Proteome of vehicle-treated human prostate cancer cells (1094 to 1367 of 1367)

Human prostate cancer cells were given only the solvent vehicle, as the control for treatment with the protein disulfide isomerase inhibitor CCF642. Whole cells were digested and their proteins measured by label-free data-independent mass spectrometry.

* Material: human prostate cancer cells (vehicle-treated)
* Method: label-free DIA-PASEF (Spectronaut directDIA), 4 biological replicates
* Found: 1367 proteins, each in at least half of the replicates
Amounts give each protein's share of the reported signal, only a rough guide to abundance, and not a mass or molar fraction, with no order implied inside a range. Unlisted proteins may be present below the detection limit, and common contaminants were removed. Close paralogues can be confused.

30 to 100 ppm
symbol	protein_id	description
ABCC1	P33527	Multidrug resistance-associated protein 1
ACTR3	P61158	Actin-related protein 3
ADAM15	Q13444	Disintegrin and metalloproteinase domain-containing protein 15
ATAD1	Q8NBU5	Outer mitochondrial transmembrane helix translocase
CDK1	P06493	Cyclin-dependent kinase 1
CLTA	P09496	Clathrin light chain A
DNAJB12	Q9NXW2	DnaJ homolog subfamily B member 12
EIF3E	P60228	Eukaryotic translation initiation factor 3 subunit E
EIF5	P55010	Eukaryotic translation initiation factor 5
FN1	P02751	Fibronectin
FUCA1	P04066	Tissue alpha-L-fucosidase
GLB1	P16278	Beta-galactosidase
H1-10	Q92522	Histone H1.10
HDGFL2	Q7Z4V5	Hepatoma-derived growth factor-related protein 2
HINT2	Q9BX68	Adenosine 5'-monophosphoramidase HINT2
HMGCL	P35914	Hydroxymethylglutaryl-CoA lyase, mitochondrial
HMGCS2	P54868	Hydroxymethylglutaryl-CoA synthase, mitochondrial
HSPA4	P34932	Heat shock 70 kDa protein 4
HSPH1	Q92598	Heat shock protein 105 kDa
IDH1	O75874	Isocitrate dehydrogenase [NADP] cytoplasmic
IPO7	O95373	Importin-7
LARP4	Q71RC2	La-related protein 4
LNPEP	Q9UIQ6	Leucyl-cystinyl aminopeptidase
MANBA	O00462	Beta-mannosidase
MAP7	Q14244	Ensconsin
MGST1	P10620	Microsomal glutathione S-transferase 1
MMAB	Q96EY8	Corrinoid adenosyltransferase MMAB
MRPL23	Q16540	Large ribosomal subunit protein uL23m
MRPS15	P82914	Small ribosomal subunit protein uS15m
MSI2	Q96DH6	RNA-binding protein Musashi homolog 2
NDUFAF4	Q9P032	NADH dehydrogenase [ubiquinone] 1 alpha subcomplex assembly factor 4
NFU1	Q9UMS0	NFU1 iron-sulfur cluster scaffold homolog, mitochondrial
NIFK	Q9BYG3	MKI67 FHA domain-interacting nucleolar phosphoprotein
NOA1	Q8NC60	Nitric oxide-associated protein 1
NSA2	O95478	Ribosome biogenesis protein NSA2 homolog
NUP62	P37198	Nuclear pore glycoprotein p62
PLIN3	O60664	Perilipin-3
PRPF40A	O75400	Pre-mRNA-processing factor 40 homolog A
PSMA2	P25787	Proteasome subunit alpha type-2
PSMD2	Q13200	26S proteasome non-ATPase regulatory subunit 2
PWP2	Q15269	Periodic tryptophan protein 2 homolog
PYGB	P11216	Glycogen phosphorylase, brain form
RPS21	P63220	Small ribosomal subunit protein eS21
RTN1	Q16799	Reticulon-1
SACM1L	Q9NTJ5	Phosphatidylinositol-3-phosphatase SAC1
SCRIB	Q14160	Protein scribble homolog
SEPTIN9	Q9UHD8	Septin-9
SF3A1	Q15459	Splicing factor 3A subunit 1
SUPV3L1	Q8IYB8	ATP-dependent RNA helicase SUPV3L1, mitochondrial
TAF15	Q92804	TATA-binding protein-associated factor 2N
TLN1	Q9Y490	Talin-1
TOR1AIP1	Q5JTV8	Torsin-1A-interacting protein 1
UBE2V1	Q13404	Ubiquitin-conjugating enzyme E2 variant 1
UTP4	Q969X6	U3 small nucleolar RNA-associated protein 4 homolog
XRCC1	P18887	DNA repair protein XRCC1

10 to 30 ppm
gene	accession	protein
ABCD1	P33897	ATP-binding cassette sub-family D member 1
ACACA	Q13085	Acetyl-CoA carboxylase 1
ACAT2	Q9BWD1	Acetyl-CoA acetyltransferase, cytosolic
ACBD3	Q9H3P7	Golgi resident protein GCP60
ACSF3	Q4G176	Malonate--CoA ligase ACSF3, mitochondrial
ACTL6A	O96019	Actin-like protein 6A
ACTR2	P61160	Actin-related protein 2
ALDOC	P09972	Fructose-bisphosphate aldolase C
ANXA1	P04083	Annexin A1
ARVCF	O00192	Splicing regulator ARVCF
ATP6V0A1	Q93050	V-type proton ATPase 116 kDa subunit a 1
ATXN10	Q9UBB4	Ataxin-10
BAZ1B	Q9UIG0	Tyrosine-protein kinase BAZ1B
BMS1	Q14692	Ribosome biogenesis protein BMS1 homolog
BPHL	Q86WA6	Serine hydrolase BPHL
BUB3	O43684	Mitotic checkpoint protein BUB3
CAD	P27708	Multifunctional protein CAD
CASK	O14936	Peripheral plasma membrane protein CASK
CBR4	Q8N4T8	3-oxoacyl-[acyl-carrier-protein] reductase
CBX5	P45973	Chromobox protein homolog 5
CCT7	Q99832	T-complex protein 1 subunit eta
CD276	Q5ZPR3	CD276 antigen
CDC37	Q16543	Hsp90 co-chaperone Cdc37
CDK11B/CDK11A	P21127	Cyclin-dependent kinase 11B
CGN	Q9P2M7	Cingulin
CIB1	Q99828	Calcium and integrin-binding protein 1
COPG1	Q9Y678	Coatomer subunit gamma-1
COQ6	Q9Y2Z9	Ubiquinone biosynthesis monooxygenase COQ6, mitochondrial
CPNE1	Q99829	Copine-1
CPOX	P36551	Oxygen-dependent coproporphyrinogen-III oxidase, mitochondrial
CRTAP	O75718	Cartilage-associated protein
CTSH	P09668	Pro-cathepsin H
CYFIP1/CYFIP2	Q7L576	Cytoplasmic FMR1-interacting protein 1
DAD1	P61803	Dolichyl-diphosphooligosaccharide--protein glycosyltransferase subunit DAD1
DDX49	Q9Y6V7	Probable ATP-dependent RNA helicase DDX49
DHRS1	Q96LJ7	Dehydrogenase/reductase SDR family member 1
DIDO1	Q9BTC0	Death-inducer obliterator 1
DNAJA3	Q96EY1	DnaJ homolog subfamily A member 3, mitochondrial
DPP7	Q9UHL4	Dipeptidyl peptidase 2
DRG1	Q9Y295	Developmentally-regulated GTP-binding protein 1
EARS2	Q5JPH6	Nondiscriminating glutamyl-tRNA synthetase EARS2, mitochondrial
EIF2AK2	P19525	Interferon-induced, double-stranded RNA-activated protein kinase
EIF2B4	Q9UI10	Translation initiation factor eIF2B subunit delta
EIF3B	P55884	Eukaryotic translation initiation factor 3 subunit B
EIF3I	Q13347	Eukaryotic translation initiation factor 3 subunit I
EIF4G2	P78344	Eukaryotic translation initiation factor 4 gamma 2
ENOPH1	Q9UHY7	Enolase-phosphatase E1
ETF1	P62495	Eukaryotic peptide chain release factor subunit 1
ETFDH	Q16134	Electron transfer flavoprotein-ubiquinone oxidoreductase, mitochondrial
EXD2	Q9NVH0	Exonuclease 3'-5' domain-containing protein 2
FAAH	O00519	Fatty-acid amide hydrolase 1
FAM136A	Q96C01	Protein FAM136A
FKBP4	Q02790	Peptidyl-prolyl cis-trans isomerase FKBP4
G6PD	P11413	Glucose-6-phosphate 1-dehydrogenase
GCC2	Q8IWJ2	GRIP and coiled-coil domain-containing protein 2
GDI1	P31150	Rab GDP dissociation inhibitor alpha
GHITM	Q9H3K2	Growth hormone-inducible transmembrane protein
GNL2	Q13823	Nucleolar GTP-binding protein 2
GOLGB1	Q14789	Golgin subfamily B member 1
GOPC	Q9HD26	Golgi-associated PDZ and coiled-coil motif-containing protein
GSTO1	P78417	Glutathione S-transferase omega-1
GTF2I	P78347	General transcription factor II-I
HIBADH	P31937	3-hydroxyisobutyrate dehydrogenase, mitochondrial
HMOX1	P09601	Heme oxygenase 1
HNRNPUL2	Q1KMD3	Heterogeneous nuclear ribonucleoprotein U-like protein 2
HSD11B2	P80365	11-beta-hydroxysteroid dehydrogenase type 2
IBA57	Q5T440	Iron-sulfur cluster assembly factor IBA57, mitochondrial
IDH3B	O43837	Isocitrate dehydrogenase [NAD] subunit beta, mitochondrial
ILVBL	A1L0T0	2-hydroxyacyl-CoA lyase 2
ITGAV	P06756	Integrin alpha-V
KRI1	Q8N9T8	Protein KRI1 homolog
L1RE1	Q9UN81	LINE-1 retrotransposable element ORF1 protein
LACTB2	Q53H82	Endoribonuclease LACTB2
LDHD	Q86WU2	Probable D-lactate dehydrogenase, mitochondrial
LIMCH1	Q9UPQ0	LIM and calponin homology domains-containing protein 1
LNPK	Q9C0E8	Endoplasmic reticulum junction formation protein lunapark
LPCAT3	Q6P1A2	Lysophospholipid acyltransferase 5
LRBA	P50851	Lipopolysaccharide-responsive and beige-like anchor protein
MCM3	P25205	DNA replication licensing factor MCM3
MCM5	P33992	DNA replication licensing factor MCM5
MMAA	Q8IVH4	Methylmalonic aciduria type A protein, mitochondrial
MRPL38	Q96DV4	Large ribosomal subunit protein mL38
MRPS11	P82912	Small ribosomal subunit protein uS11m
MRTO4	Q9UKD2	mRNA turnover protein 4 homolog
MTREX	P42285	Exosome RNA helicase MTR4
MYH10	P35580	Myosin-10
NAGA	P17050	Alpha-N-acetylgalactosaminidase
NAGLU	P54802	Alpha-N-acetylglucosaminidase
NAPA	P54920	Alpha-soluble NSF attachment protein
NDUFA13	Q9P0J0	NADH dehydrogenase [ubiquinone] 1 alpha subcomplex subunit 13
NDUFS2	O75306	NADH dehydrogenase [ubiquinone] iron-sulfur protein 2, mitochondrial
NDUFS7	O75251	NADH dehydrogenase [ubiquinone] iron-sulfur protein 7, mitochondrial
NDUFS8	O00217	NADH dehydrogenase [ubiquinone] iron-sulfur protein 8, mitochondrial
NLE1	Q9NVX2	Notchless protein homolog 1
NPTN	Q9Y639	Neuroplastin
NUP155	O75694	Nuclear pore complex protein Nup155
OXSM	Q9NWU1	3-oxoacyl-[acyl-carrier-protein] synthase, mitochondrial
P4HA1	P13674	Prolyl 4-hydroxylase subunit alpha-1
PAK2	Q13177	Serine/threonine-protein kinase PAK 2
PBXIP1	Q96AQ6	Pre-B-cell leukemia transcription factor-interacting protein 1
PCYOX1L	Q8NBM8	Prenylcysteine oxidase 1-like
PDCD6IP	Q8WUM4	Programmed cell death 6-interacting protein
PDXDC2P/PDXDC1	Q6P474	Putative pyridoxal-dependent decarboxylase domain-containing protein 2
PGAM2/PGAM1	P15259	Phosphoglycerate mutase 2
POLR1C	O15160	DNA-directed RNA polymerases I and III subunit RPAC1
PRPF3	O43395	U4/U6 small nuclear ribonucleoprotein Prp3
PRPF4	O43172	U4/U6 small nuclear ribonucleoprotein Prp4
PSMA5	P28066	Proteasome subunit alpha type-5
PSMA6	P60900	Proteasome subunit alpha type-6
PSMC6	P62333	26S proteasome regulatory subunit 10B
PSMD1	Q99460	26S proteasome non-ATPase regulatory subunit 1
PSMD13	Q9UNM6	26S proteasome non-ATPase regulatory subunit 13
PTPRF	P10586	Receptor-type tyrosine-protein phosphatase F
PTRH2	Q9Y3E5	Peptidyl-tRNA hydrolase 2, mitochondrial
PTRHD1	Q6GMV3	Putative peptidyl-tRNA hydrolase PTRHD1
PUM3	Q15397	Pumilio homolog 3
PURB	Q96QR8	Transcriptional regulator protein Pur-beta
QSOX1	O00391	Sulfhydryl oxidase 1
RAB35	Q15286	Ras-related protein Rab-35
RANBP2	P49792	E3 SUMO-protein ligase RanBP2
RANGAP1	P46060	Ran GTPase-activating protein 1
RBM12B	Q8IXT5	RNA-binding protein 12B
RBM14	Q96PK6	RNA-binding protein 14
RFC1	P35251	Replication factor C subunit 1
RFC3	P40938	Replication factor C subunit 3
RO60	P10155	RNA-binding protein RO60
RPL5	P46777	Large ribosomal subunit protein uL18
RPS27L	Q71UM5	Ribosomal protein eS27-like
RRP7A	Q9Y3A4	Ribosomal RNA-processing protein 7 homolog A
SDF4	Q9BRK5	45 kDa calcium-binding protein
SEPTIN2	Q15019	Septin-2
SGPP1	Q9BX95	Sphingosine-1-phosphate phosphatase 1
SLC27A4	Q6P1M0	Long-chain fatty acid transport protein 4
SLC2A1	P11166	Solute carrier family 2, facilitated glucose transporter member 1
SLC30A1	Q9Y6M5	Proton-coupled zinc antiporter SLC30A1
SMARCC2	Q8TAQ2	SWI/SNF complex subunit SMARCC2
SMC3	Q9UQE7	Structural maintenance of chromosomes protein 3
SMPD4	Q9NXE4	Sphingomyelin phosphodiesterase 4
SMU1	Q2TAY7	WD40 repeat-containing protein SMU1
SNRPA1	P09661	U2 small nuclear ribonucleoprotein A'
SPATA20	Q8TB22	Spermatogenesis-associated protein 20
STUB1	Q9UNE7	E3 ubiquitin-protein ligase CHIP
STX12	Q86Y82	Syntaxin-12
SUN1	O94901	SUN domain-containing protein 1
SYMPK	Q92797	Symplekin
THOC1	Q96FV9	THO complex subunit 1
TJP1	Q07157	Tight junction protein 1
TKFC	Q3LXA3	Triokinase/FMN cyclase
TM9SF1	O15321	Transmembrane 9 superfamily member 1
TM9SF3	Q9HD45	Transmembrane 9 superfamily member 3
TMEM126A	Q9H061	Transmembrane protein 126A
TMPRSS2	O15393	Transmembrane protease serine 2
TNKS1BP1	Q9C0C2	182 kDa tankyrase-1-binding protein
TNPO1	Q92973	Transportin-1
TPR	P12270	Nucleoprotein TPR
TRNT1	Q96Q11	CCA tRNA nucleotidyltransferase 1, mitochondrial
TRUB1	Q8WWH5	Pseudouridylate synthase TRUB1
UBE4A	Q14139	Ubiquitin conjugation factor E4 A
UNC45A	Q9H3U1	Protein unc-45 homolog A
USO1	O60763	General vesicular transport factor p115
USP39	Q53GS9	Ubiquitin carboxyl-terminal hydrolase 39
VARS1	P26640	Valine--tRNA ligase
VCL	P18206	Vinculin
VIM	P08670	Vimentin
WARS2	Q9UGM6	Tryptophan--tRNA ligase, mitochondrial
WDR18	Q9BV38	WD repeat-containing protein 18
WDR77	Q9BQA1	Methylosome protein WDR77
WIZ	O95785	Protein Wiz
YBX3	P16989	Y-box-binding protein 3

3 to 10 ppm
symbol	accession	description
ABCF1	Q8NE71	ATP-binding cassette sub-family F member 1
ABCF3	Q9NUQ8	ATP-binding cassette sub-family F member 3
ADAMTS1	Q9UHI8	A disintegrin and metalloproteinase with thrombospondin motifs 1
APOOL	Q6UXV4	MICOS complex subunit MIC27
ARHGEF2	Q92974	Rho guanine nucleotide exchange factor 2
B3GAT3	O94766	Galactosylgalactosylxylosylprotein 3-beta-glucuronosyltransferase 3
BTD	P43251	Biotinidase
CLINT1	Q14677	Clathrin interactor 1
CLN5	O75503	Bis(monoacylglycero)phosphate synthase CLN5
CLU	P10909	Clusterin
COASY	Q13057	Bifunctional coenzyme A synthase
CROT	Q9UKG9	Peroxisomal carnitine O-octanoyltransferase
CUX1	Q13948	Protein CASP
DNM1L	O00429	Dynamin-1-like protein
DNM2	P50570	Dynamin-2
EHD4	Q9H223	EH domain-containing protein 4
ERAP1	Q9NZ08	Endoplasmic reticulum aminopeptidase 1
FBLL1/FBL	A6NHQ2	RNA 2'-O-methyltransferase FBLL1
FUNDC2	Q9BWH2	FUN14 domain-containing protein 2
GOLGA1	Q92805	Golgin subfamily A member 1
GOLGA5	Q8TBA6	Golgin subfamily A member 5
HLA-B/HLA-C	P01889	HLA class I histocompatibility antigen, B alpha chain
IPO4	Q8TEX9	Importin-4
LRRC8E	Q6NSJ5	Volume-regulated anion channel subunit LRRC8E
MGAT1	P26572	Alpha-1,3-mannosyl-glycoprotein 2-beta-N-acetylglucosaminyltransferase
MOV10	Q9HCE1	Helicase MOV-10
MTA1	Q13330	Metastasis-associated protein MTA1
NDUFAF3	Q9BU61	NADH dehydrogenase [ubiquinone] 1 alpha subcomplex assembly factor 3
OXSR1	O95747	Serine/threonine-protein kinase OSR1
PACSIN2	Q9UNF0	Protein kinase C and casein kinase substrate in neurons protein 2
PAFAH1B3	Q15102	Platelet-activating factor acetylhydrolase IB subunit alpha1
PCCA	P05165	Propionyl-CoA carboxylase alpha chain, mitochondrial
PDCD6	O75340	Programmed cell death protein 6
PFDN2	Q9UHV9	Prefoldin subunit 2
PGD	P52209	6-phosphogluconate dehydrogenase, decarboxylating
PIGS	Q96S52	GPI-anchor transamidase component PIGS
PSMC5	P62195	26S proteasome regulatory subunit 8
RAB8A	P61006	Ras-related protein Rab-8A
RBM3	P98179	RNA-binding protein 3
RPA1	P27694	Replication protein A 70 kDa DNA-binding subunit
RPS17	P08708	Small ribosomal subunit protein eS17
SCD	O00767	Stearoyl-CoA desaturase
TAOK3	Q9H2K8	Serine/threonine-protein kinase TAO3
TBL2	Q9Y4P3	Transducin beta-like protein 2
TST	Q16762	Thiosulfate sulfurtransferase
TUBA1C	Q9BQE3	Tubulin alpha-1C chain
UBQLN2	Q9UHD9	Ubiquilin-2
UGDH	O60701	UDP-glucose 6-dehydrogenase
UQCRB	P14927	Cytochrome b-c1 complex subunit 7
YWHAQ	P27348	14-3-3 protein theta